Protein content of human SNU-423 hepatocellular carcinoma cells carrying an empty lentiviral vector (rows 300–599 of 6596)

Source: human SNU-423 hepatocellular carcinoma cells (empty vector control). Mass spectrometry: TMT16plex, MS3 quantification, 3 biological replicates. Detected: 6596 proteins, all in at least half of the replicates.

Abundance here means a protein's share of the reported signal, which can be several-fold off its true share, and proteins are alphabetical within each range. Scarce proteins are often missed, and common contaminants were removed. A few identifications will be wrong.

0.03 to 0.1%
Symbol,Accession,Name
AARS1,P49588,"Alanine--tRNA ligase, cytoplasmic"
ABCF1,Q8NE71,ATP-binding cassette sub-family F member 1
ACACA,Q13085,Acetyl-CoA carboxylase 1
ACAT1,P24752,"Acetyl-CoA acetyltransferase, mitochondrial"
ACAT2,Q9BWD1,"Acetyl-CoA acetyltransferase, cytosolic"
ACIN1,Q9UKV3,Apoptotic chromatin condensation inducer in the nucleus
ACO1,P21399,Cytoplasmic aconitate hydratase
ACO2,Q99798,"Aconitate hydratase, mitochondrial"
ACTR2,P61160,Actin-related protein 2
AFDN,P55196,Afadin
AIFM1,O95831,"Apoptosis-inducing factor 1, mitochondrial"
AK4,P27144,"Adenylate kinase 4, mitochondrial"
AKAP8L,Q9ULX6,A-kinase anchor protein 8-like
AKR1A1,P14550,Aldo-keto reductase family 1 member A1
ALDH9A1,P49189,4-trimethylaminobutyraldehyde dehydrogenase
ANLN,Q9NQW6,Anillin
ANXA1,P04083,Annexin A1
ANXA11,P50995,Annexin A11
ANXA5,P08758,Annexin A5
AP2A2,O94973,AP-2 complex subunit alpha-2
AP3B1,O00203,AP-3 complex subunit beta-1
ARCN1,P48444,Coatomer subunit delta
ARPC2,O15144,Actin-related protein 2/3 complex subunit 2
ASPH,Q12797,Aspartyl/asparaginyl beta-hydroxylase
ATP2A2,P16615,Sarcoplasmic/endoplasmic reticulum calcium ATPase 2
ATP6V1A,P38606,V-type proton ATPase catalytic subunit A
ATRX,P46100,Transcriptional regulator ATRX
BAG6,P46379,Large proline-rich protein BAG6
BCLAF1,Q9NYF8,Bcl-2-associated transcription factor 1
BZW1,Q7L1Q6,eIF5-mimic protein 2
C3,P01024,Complement C3
CALU,O43852,Calumenin
CAPRIN1,Q14444,Caprin-1
CAPZB,P47756,F-actin-capping protein subunit beta
CAT,P04040,Catalase
CAV1,Q03135,Caveolin-1
CAVIN1,Q6NZI2,Caveolae-associated protein 1
CD2AP,Q9Y5K6,CD2-associated protein
CDC5L,Q99459,Cell division cycle 5-like protein
CENPF,P49454,Centromere protein F
CEP170,Q5SW79,Centrosomal protein of 170 kDa
CFL1,P23528,Cofilin-1
CHD4,Q14839,Chromodomain-helicase-DNA-binding protein 4
CLIC1,O00299,Chloride intracellular channel protein 1
CLIP1,P30622,CAP-Gly domain-containing linker protein 1
CLTA,P09496,Clathrin light chain A
CNN1,P51911,Calponin-1
CORO1B,Q9BR76,Coronin-1B
COX4I1,P13073,"Cytochrome c oxidase subunit 4 isoform 1, mitochondrial"
CPD,O75976,Carboxypeptidase D
CS,O75390,"Citrate synthase, mitochondrial"
CSDE1,O75534,Cold shock domain-containing protein E1
CTNNB1,P35222,Catenin beta-1
CTPS1,P17812,CTP synthase 1
CTSB,P07858,Cathepsin B
CTSD,P07339,Cathepsin D
DCTN1,Q14203,Dynactin subunit 1
DHX30,Q7L2E3,ATP-dependent RNA helicase DHX30
DIAPH1,O60610,Protein diaphanous homolog 1
DNAJA1,P31689,DnaJ homolog subfamily A member 1
DNM1L,O00429,Dynamin-1-like protein
DNM2,P50570,Dynamin-2
DPP3,Q9NY33,Dipeptidyl peptidase 3
DPYSL2,Q16555,Dihydropyrimidinase-related protein 2
ECPAS,Q5VYK3,Proteasome adapter and scaffold protein ECM29
EDF1,O60869,Endothelial differentiation-related factor 1
EEF1D,P29692,Elongation factor 1-delta
EGFR,P00533,Epidermal growth factor receptor
EIF2S1,P05198,Eukaryotic translation initiation factor 2 subunit 1
EIF2S2,P20042,Eukaryotic translation initiation factor 2 subunit 2
EIF3C,Q99613,Eukaryotic translation initiation factor 3 subunit C
EIF4A1,P60842,Eukaryotic initiation factor 4A-I
EIF4A3,P38919,Eukaryotic initiation factor 4A-III
EIF4B,P23588,Eukaryotic translation initiation factor 4B
EIF4G2,P78344,Eukaryotic translation initiation factor 4 gamma 2
EIF4H,Q15056,Eukaryotic translation initiation factor 4H
ELOC,Q15369,Elongin-C
ELP1,O95163,Elongator complex protein 1
EPB41,P11171,Protein 4.1
ERAP2,Q6P179,Endoplasmic reticulum aminopeptidase 2
ERO1A,Q96HE7,ERO1-like protein alpha
ETFB,P38117,Electron transfer flavoprotein subunit beta
FHL2,Q14192,Four and a half LIM domains protein 2
FKBP4,Q02790,Peptidyl-prolyl cis-trans isomerase FKBP4
FLII,Q13045,Protein flightless-1 homolog
FTSJ3,Q8IY81,pre-rRNA 2'-O-ribose RNA methyltransferase FTSJ3
FUBP1,Q96AE4,Far upstream element-binding protein 1
GBE1,Q04446,"1,4-alpha-glucan-branching enzyme"
GLG1,Q92896,Golgi apparatus protein 1
GMPS,P49915,GMP synthase [glutamine-hydrolyzing]
GOT2,P00505,"Aspartate aminotransferase, mitochondrial"
GRB2,P62993,Growth factor receptor-bound protein 2
GRN,P28799,Progranulin
GRPEL1,Q9HAV7,"GrpE protein homolog 1, mitochondrial"
GTF2I,P78347,General transcription factor II-I
GTPBP4,Q9BZE4,GTP-binding protein 4
H2AC4,P04908,Histone H2A type 1-B/E
HADHB,P55084,"Trifunctional enzyme subunit beta, mitochondrial"
HCFC1,P51610,Host cell factor 1
HEATR1,Q9H583,HEAT repeat-containing protein 1
HINT1,P49773,Adenosine 5'-monophosphoramidase HINT1
HK2,P52789,Hexokinase-2
HMGB1,P09429,High mobility group protein B1
HNRNPA1,P09651,Heterogeneous nuclear ribonucleoprotein A1
HNRNPAB,Q99729,Heterogeneous nuclear ribonucleoprotein A/B
HNRNPL,P14866,Heterogeneous nuclear ribonucleoprotein L
HNRNPLL,Q8WVV9,Heterogeneous nuclear ribonucleoprotein L-like
HSD17B4,P51659,Peroxisomal multifunctional enzyme type 2
HSPB1,P04792,Heat shock protein beta-1
HYOU1,Q9Y4L1,Hypoxia up-regulated protein 1
IARS2,Q9NSE4,"Isoleucine--tRNA ligase, mitochondrial"
IDH3A,P50213,"Isocitrate dehydrogenase [NAD] subunit alpha, mitochondrial"
IGF2BP1,Q9NZI8,Insulin-like growth factor 2 mRNA-binding protein 1
IGF2BP3,O00425,Insulin-like growth factor 2 mRNA-binding protein 3
ILF2,Q12905,Interleukin enhancer-binding factor 2
ILK,Q13418,Scaffold protein ILK
IPO5,O00410,Importin-5
IPO7,O95373,Importin-7
ITGA2,P17301,Integrin alpha-2
ITGA3,P26006,Integrin alpha-3
ITPR3,Q14573,"Inositol 1,4,5-trisphosphate-gated calcium channel ITPR3"
KIF4A,O95239,Chromosome-associated kinesin KIF4A
LAMB1,P07942,Laminin subunit beta-1
LAP3,P28838,Cytosol aminopeptidase
LARS1,Q9P2J5,"Leucine--tRNA ligase, cytoplasmic"
LONP1,P36776,"Lon protease homolog, mitochondrial"
LRRC59,Q96AG4,Leucine-rich repeat-containing protein 59
LRRFIP1,Q32MZ4,Leucine-rich repeat flightless-interacting protein 1
MARCKS,P29966,Myristoylated alanine-rich C-kinase substrate
MARS1,P56192,"Methionine--tRNA ligase, cytoplasmic"
MAVS,Q7Z434,Mitochondrial antiviral-signaling protein
MCM5,P33992,DNA replication licensing factor MCM5
MCM6,Q14566,DNA replication licensing factor MCM6
MCM7,P33993,DNA replication licensing factor MCM7
MDH1,P40925,"Malate dehydrogenase, cytoplasmic"
MDN1,Q9NU22,Midasin
MOV10,Q9HCE1,Helicase MOV-10
MSH6,P52701,DNA mismatch repair protein Msh6
MTCH2,Q9Y6C9,Mitochondrial carrier homolog 2
MTREX,P42285,Exosome RNA helicase MTR4
MYBBP1A,Q9BQG0,Myb-binding protein 1A
MYDGF,Q969H8,Myeloid-derived growth factor
MYL6,P60660,Myosin light polypeptide 6
MYO1B,O43795,Unconventional myosin-Ib
MYO1C,O00159,Unconventional myosin-Ic
MYO6,Q9UM54,Unconventional myosin-VI
NAMPT,P43490,Nicotinamide phosphoribosyltransferase
NASP,P49321,Nuclear autoantigenic sperm protein
NAT10,Q9H0A0,RNA cytidine acetyltransferase
NCAPD2,Q15021,Condensin complex subunit 1
NCAPH,Q15003,Condensin complex subunit 2
NME1,P15531,Nucleoside diphosphate kinase A
NOC3L,Q8WTT2,Nucleolar complex protein 3 homolog
NOP2,P46087,28S rRNA (cytosine(4447)-C(5))-methyltransferase
NSF,P46459,Vesicle-fusing ATPase
NSUN2,Q08J23,RNA cytosine C(5)-methyltransferase NSUN2
NUP133,Q8WUM0,Nuclear pore complex protein Nup133
NUP153,P49790,Nuclear pore complex protein Nup153
NUP155,O75694,Nuclear pore complex protein Nup155
NUP205,Q92621,Nuclear pore complex protein Nup205
NUP214,P35658,Nuclear pore complex protein Nup214
NUP50,Q9UKX7,Nuclear pore complex protein Nup50
NUP93,Q8N1F7,Nuclear pore complex protein Nup93
NUP98,P52948,Nuclear pore complex protein Nup98-Nup96
OAT,P04181,"Ornithine aminotransferase, mitochondrial"
P4HA1,P13674,Prolyl 4-hydroxylase subunit alpha-1
PACSIN2,Q9UNF0,Protein kinase C and casein kinase substrate in neurons protein 2
PAICS,P22234,Bifunctional phosphoribosylaminoimidazole carboxylase/phosphoribosylaminoimidazole succinocarboxamide synthetase
PALLD,Q8WX93,Palladin
PC,P11498,"Pyruvate carboxylase, mitochondrial"
PDCD11,Q14690,Protein RRP5 homolog
PDE5A,O76074,"cGMP-specific 3',5'-cyclic phosphodiesterase"
PDIA6,Q15084,Protein disulfide-isomerase A6
PDLIM5,Q96HC4,PDZ and LIM domain protein 5
PDS5A,Q29RF7,Sister chromatid cohesion protein PDS5 homolog A
PEA15,Q15121,Astrocytic phosphoprotein PEA-15
PFAS,O15067,Phosphoribosylformylglycinamidine synthase
PFKL,P17858,"ATP-dependent 6-phosphofructokinase, liver type"
PGD,P52209,"6-phosphogluconate dehydrogenase, decarboxylating"
PGM1,P36871,Phosphoglucomutase-1
PHGDH,O43175,D-3-phosphoglycerate dehydrogenase
PLOD2,O00469,"Procollagen-lysine,2-oxoglutarate 5-dioxygenase 2"
PLRG1,O43660,Pleiotropic regulator 1
POLR2A,P24928,DNA-directed RNA polymerase II subunit RPB1
PPA1,Q15181,Inorganic pyrophosphatase
PPP1R12A,O14974,Protein phosphatase 1 regulatory subunit 12A
PPP1R18,Q6NYC8,Phostensin
PPP2R1A,P30153,Serine/threonine-protein phosphatase 2A 65 kDa regulatory subunit A alpha isoform
PREP,P48147,Prolyl endopeptidase
PRMT1,Q99873,Protein arginine N-methyltransferase 1
PRPF4,O43172,U4/U6 small nuclear ribonucleoprotein Prp4
PRPF6,O94906,Pre-mRNA-processing factor 6
PRRC2A,P48634,Protein PRRC2A
PSAT1,Q9Y617,Phosphoserine aminotransferase
PSMA2,P25787,Proteasome subunit alpha type-2
PSMA3,P25788,Proteasome subunit alpha type-3
PSMA6,P60900,Proteasome subunit alpha type-6
PSMA7,O14818,Proteasome subunit alpha type-7
PSMC3,P17980,26S proteasome regulatory subunit 6A
PSMC4,P43686,26S proteasome regulatory subunit 6B
PSMC5,P62195,26S proteasome regulatory subunit 8
PSMD1,Q99460,26S proteasome non-ATPase regulatory subunit 1
PSMD11,O00231,26S proteasome non-ATPase regulatory subunit 11
PSMD12,O00232,26S proteasome non-ATPase regulatory subunit 12
PSMD6,Q15008,26S proteasome non-ATPase regulatory subunit 6
PSME1,Q06323,Proteasome activator complex subunit 1
PTPN1,P18031,Tyrosine-protein phosphatase non-receptor type 1
RAC1,P63000,Ras-related C3 botulinum toxin substrate 1
RACK1,P63244,Small ribosomal subunit protein RACK1
RAD23B,P54727,UV excision repair protein RAD23 homolog B
RAD50,Q92878,DNA repair protein RAD50
RALY,Q9UKM9,RNA-binding protein Raly
RANGAP1,P46060,Ran GTPase-activating protein 1
RBM12,Q9NTZ6,RNA-binding protein 12
RBM14,Q96PK6,RNA-binding protein 14
RCN1,Q15293,Reticulocalbin-1
RDX,P35241,Radixin
RECQL,P46063,ATP-dependent DNA helicase Q1
RNF213,Q63HN8,E3 ubiquitin-protein ligase RNF213
RNPEP,Q9H4A4,Aminopeptidase B
RPL10,P27635,Large ribosomal subunit protein uL16
RPL11,P62913,Large ribosomal subunit protein uL5
RPL13,P26373,Large ribosomal subunit protein eL13
RPL13A,P40429,Large ribosomal subunit protein uL13
RPL17,P18621,Large ribosomal subunit protein uL22
RPL23,P62829,Large ribosomal subunit protein uL14
RPL23A,P62750,Large ribosomal subunit protein uL23
RPL27A,P46776,Large ribosomal subunit protein uL15
RPL28,P46779,Large ribosomal subunit protein eL28
RPL29,P47914,Large ribosomal subunit protein eL29
RPL6,Q02878,Large ribosomal subunit protein eL6
RPL8,P62917,Large ribosomal subunit protein uL2
RPLP1,P05386,Large ribosomal subunit protein P1
RPS13,P62277,Small ribosomal subunit protein uS15
RPS16,P62249,Small ribosomal subunit protein uS9
RPS17,P08708,Small ribosomal subunit protein eS17
RPS19,P39019,Small ribosomal subunit protein eS19
RPS6,P62753,Small ribosomal subunit protein eS6
RPS9,P46781,Small ribosomal subunit protein uS4
RRM1,P23921,Ribonucleoside-diphosphate reductase large subunit
RSL1D1,O76021,Ribosomal L1 domain-containing protein 1
RTRAF,Q9Y224,"RNA transcription, translation and transport factor protein"
RUVBL1,Q9Y265,RuvB-like 1
RUVBL2,Q9Y230,RuvB-like 2
SCP2,P22307,Sterol carrier protein 2
SEC31A,O94979,Protein transport protein Sec31A
SEPTIN2,Q15019,Septin-2
SERPINH1,P50454,Serpin H1
SH3BP4,Q9P0V3,SH3 domain-binding protein 4
SH3GL1,Q99961,Endophilin-A2
SHMT2,P34897,"Serine hydroxymethyltransferase, mitochondrial"
SLC25A3,Q00325,Solute carrier family 25 member 3
SMC2,O95347,Structural maintenance of chromosomes protein 2
SMCHD1,A6NHR9,Structural maintenance of chromosomes flexible hinge domain-containing protein 1
SNRNP70,P08621,U1 small nuclear ribonucleoprotein 70 kDa
SOD1,P00441,Superoxide dismutase [Cu-Zn]
SOD2,P04179,"Superoxide dismutase [Mn], mitochondrial"
SPAG9,O60271,C-Jun-amino-terminal kinase-interacting protein 4
SRP68,Q9UHB9,Signal recognition particle subunit SRP68
SRP72,O76094,Signal recognition particle subunit SRP72
SRRT,Q9BXP5,Serrate RNA effector molecule homolog
SSB,P05455,Lupus La protein
SSRP1,Q08945,FACT complex subunit SSRP1
ST13,P50502,Hsc70-interacting protein
STAT1,P42224,Signal transducer and activator of transcription 1-alpha/beta
STOML2,Q9UJZ1,"Stomatin-like protein 2, mitochondrial"
SUPT16H,Q9Y5B9,FACT complex subunit SPT16
SUPT6H,Q7KZ85,Transcription elongation factor SPT6
SYMPK,Q92797,Symplekin
SYNCRIP,O60506,Heterogeneous nuclear ribonucleoprotein Q
TBCD,Q9BTW9,Tubulin-specific chaperone D
TCOF1,Q13428,Treacle protein
TFRC,P02786,Transferrin receptor protein 1
THBS1,P07996,Thrombospondin-1
THRAP3,Q9Y2W1,Thyroid hormone receptor-associated protein 3
TNKS1BP1,Q9C0C2,182 kDa tankyrase-1-binding protein
TOP2A,P11388,DNA topoisomerase 2-alpha
TPM3,P06753,Tropomyosin alpha-3 chain
TPT1,P13693,Translationally-controlled tumor protein
TRAP1,Q12931,"Heat shock protein 75 kDa, mitochondrial"
TRIM25,Q14258,E3 ubiquitin/ISG15 ligase TRIM25
TRIO,O75962,Triple functional domain protein
TRIP12,Q14669,E3 ubiquitin-protein ligase TRIP12
TTC1,Q99614,Tetratricopeptide repeat protein 1
TXN,P10599,Thioredoxin
TXNDC5,Q8NBS9,Thioredoxin domain-containing protein 5
UBA6,A0AVT1,Ubiquitin-like modifier-activating enzyme 6
UBTF,P17480,Nucleolar transcription factor 1
UFL1,O94874,E3 UFM1-protein ligase 1
UGGT1,Q9NYU2,UDP-glucose:glycoprotein glucosyltransferase 1
UPF1,Q92900,Regulator of nonsense transcripts 1
USP7,Q93009,Ubiquitin carboxyl-terminal hydrolase 7
UTP20,O75691,Small subunit processome component 20 homolog
VARS1,P26640,Valine--tRNA ligase
VDAC2,P45880,Non-selective voltage-gated ion channel VDAC2
VPS35,Q96QK1,Vacuolar protein sorting-associated protein 35
XPNPEP1,Q9NQW7,Xaa-Pro aminopeptidase 1
YWHAQ,P27348,14-3-3 protein theta
ZFR,Q96KR1,Zinc finger RNA-binding protein
ZYX,Q15942,Zyxin